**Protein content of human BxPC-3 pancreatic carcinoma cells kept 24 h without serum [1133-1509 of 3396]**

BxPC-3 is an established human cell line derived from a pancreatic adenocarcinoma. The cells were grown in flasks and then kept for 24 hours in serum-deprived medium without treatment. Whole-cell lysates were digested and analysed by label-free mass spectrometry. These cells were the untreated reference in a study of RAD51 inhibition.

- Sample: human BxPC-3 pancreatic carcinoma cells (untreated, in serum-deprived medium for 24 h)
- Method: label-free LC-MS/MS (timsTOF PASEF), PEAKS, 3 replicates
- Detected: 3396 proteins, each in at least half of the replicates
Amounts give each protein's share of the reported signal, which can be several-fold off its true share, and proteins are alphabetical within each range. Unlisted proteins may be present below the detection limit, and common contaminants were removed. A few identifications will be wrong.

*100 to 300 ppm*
- ABCC1
- ACADS
- ACOT2
- ACTL6A
- ADD1
- AFG3L2
- AGK
- AGO2
- AK4
- AKR1C2
- AKR7A2
- ALDH1B1
- ALDH3A2
- ANK3
- ANP32E
- ANXA11
- AP2A1
- AP3B1
- APRT
- ARAP1
- ARHGEF16
- ARPC5
- ASCC3
- ATL2
- BANF1
- CAB39
- CCNB1
- CD9
- CHERP
- CNOT9
- CNP
- COPG2
- COPS2
- COPS7A
- COX4I1
- CPSF7
- CRKL
- CSRP2
- CSTB
- CSTF1
- CTNNBL1
- CYP2S1
- DARS2
- DAZAP1
- DBI
- DDX46
- DIP2B
- DNAJC13
- DNAJC8
- DNMT1
- DNPEP
- EIF1
- EIF1AX
- EIF2A
- EIF2B1
- EPHA2
- EPHX1
- ERC1
- ERH
- ETF1
- EWSR1
- EXOC3
- FDXR
- FRYL
- GALNT1
- GANAB
- GLYR1
- GNAI3
- GNPNAT1
- GOLGA3
- GOT2
- GTF2F2
- HEXA
- HGS
- HMGN1
- HSPA4L
- IL18
- INTS3
- IPO9
- ITCH
- KDELR1
- KDM1A
- LMNA
- LRRFIP1
- LSM2
- LUC7L3
- LYPLA1
- ME1
- MEMO1
- METAP2
- MIA3
- MICALL1
- MMUT
- MOB1B
- MPST
- MRPL3
- MRPL47
- MRPS27
- MSH2
- MT-CO2
- MTDH
- MYH10
- NAA50
- NAP1L4
- NCEH1
- NDUFA8
- NDUFV1
- NEMF
- NIBAN1
- NOL6
- NOP2
- NRBP1
- NT5DC1
- NUCKS1
- NUDCD1
- NUDT19
- NUDT21
- NUP54
- OSTF1
- PDCD4
- PDP1
- PDXK
- PFDN5
- PGAM5
- PIGS
- PLXNA1
- PMPCA
- PNN
- PNPO
- PPP2CA
- PPP3CA
- PRKCI
- PRPF4
- PRPF6
- PRPS1
- PRXL2A
- PTGR1
- PYCR2
- PYM1
- RAB22A
- RABGGTB
- RAD23A
- RAVER1
- RBBP9
- RICTOR
- RNPS1
- RPL34
- RPL35A
- RPS25
- RTRAF
- SAE1
- SARNP
- SART1
- SCD
- SEPTIN11
- SF3A2
- SF3B5
- SIN3A
- SLC35F6
- SMARCC2
- SMARCE1
- SNRPD1
- SNX12
- SNX6
- SPATS2L
- SPR
- SRSF10
- SSH3
- STX16
- SUB1
- SURF4
- SYPL1
- TACC2
- TBCD
- TCEA1
- TFG
- THOC2
- TIPRL
- TJP2
- TKFC
- TMEM205
- TPP1
- TRIR
- TRMT1
- TRMT10C
- TUBA4A
- TUBG1
- TWF2
- U2AF2
- U2AF5
- UQCRFS1
- UROD
- USP10
- USP15
- USP9X
- VAMP7
- VAV2
- VDAC3
- VPS26A
- WASHC4
- WDR26
- WDR3
- YKT6
- ZC3H15
- ZC3HC1
- ZFR
- ZMPSTE24

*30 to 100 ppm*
- ABCD3
- ACBD3
- ACSL4
- ACTR1A
- ADK
- AGL
- AIP
- AK1
- ALYREF
- ANXA4
- APEH
- ARPC1A
- ARPC3
- ASS1
- ATP6V1F
- BCAP29
- BCAT2
- BCCIP
- CHID1
- CHP1
- CHTOP
- CNN2
- COG7
- COL17A1
- COPS3
- COPS5
- CSK
- CTBP1
- CTPS1
- CWF19L1
- CYB5B
- CYRIB
- DAP
- DDB2
- DHX29
- DHX36
- DPP9
- DRG2
- ELP1
- EXOSC10
- FAM50A
- FAR1
- FHL1
- FKBP15
- FLOT1
- FXR1
- GAPVD1
- GBF1
- GEMIN5
- GFUS
- GLOD4
- GNB1
- GPRC5A
- GSPT1
- H6PD
- HDGFL2
- HIBCH
- HLA-A
- HSD17B10
- IGBP1
- IK
- INTS13
- IRF2BP2
- IST1
- ITGB1
- KNTC1
- LAMB1
- LAMP2
- LAMTOR1
- LNPEP
- MAN1B1
- MAPK1
- MESD
- MGAT1
- MGST3
- MPRIP
- MRPL13
- MRPL15
- MRPS5
- MRPS7
- MRTO4
- MTREX
- MYH14
- NDUFA5
- NDUFAF1
- NDUFB10
- NHSL3
- NLN
- NOP9
- NPM3
- NUP160
- NUP214
- NUP35
- NUP37
- OGT
- OTULIN
- PAFAH1B2
- PANK4
- PAPOLA
- PCSK9
- PDAP1
- PEX14
- PIGT
- PKP2
- PLA2G4A
- POLA2
- PPFIA1
- PPP1R12A
- PPP6R3
- PRKAR2A
- PRP4K
- PRPF38A
- PRPS2
- PRPSAP2
- PSMA4
- PSMD10
- PTGS1
- PVR
- RAB1A
- RABGAP1
- RAC2
- RASA1
- RHOT2
- RIC8A
- RIMOC1
- RNF113A
- ROCK1
- RPL18A
- RPL27A
- SACM1L
- SAMD9
- SARG
- SDF4
- SDHC
- SEC24B
- SEH1L
- SKIC8
- SLC25A3
- SMARCC1
- SMU1
- SNAP23
- SOD2
- SRPRB
- STAT6
- STK24
- STRN
- SUCLA2
- SUN1
- TBK1
- TCERG1
- TFAM
- TMED1
- TMEM33
- TOP2B
- TOR1AIP2
- TRMT11
- TRMT112
- TRNT1
- TSG101
- TUBB3
- TUBGCP3
- UBLCP1
- UFL1
- UNC45A
- UQCRH
- USP22
- VPS45
- VTA1
- XRCC1
- YWHAH